# Mus musculus Otogelin (Otog) [O55225]

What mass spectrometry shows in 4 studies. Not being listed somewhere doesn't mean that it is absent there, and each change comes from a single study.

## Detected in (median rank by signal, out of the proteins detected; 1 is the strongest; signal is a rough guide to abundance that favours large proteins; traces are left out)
bone marrow stromal cells: #160 of 800 (1 study)
cortical GFP-negative cells: #3100 of 4700 (1 study)
cytotoxic T cells: #4500 of 6800 (2 studies, 4400 to 4600)